Title: LOC106608675 (Macrophage-capping protein-like isoform X1) in Salmo salar

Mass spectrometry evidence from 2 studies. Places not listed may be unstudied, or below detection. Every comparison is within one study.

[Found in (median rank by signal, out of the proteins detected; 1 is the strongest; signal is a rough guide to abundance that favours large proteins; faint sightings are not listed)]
- skin mucus — no. 210 of 860 (1 study)
- pituitary gland — no. 1700 of 9400 (1 study)
- telencephalon — no. 2900 of 9700 (1 study)
- medulla oblongata — no. 4900 of 9100 (1 study)
- cerebellum — no. 5500 of 9300 (1 study)
- optic tectum — no. 5700 of 9400 (1 study)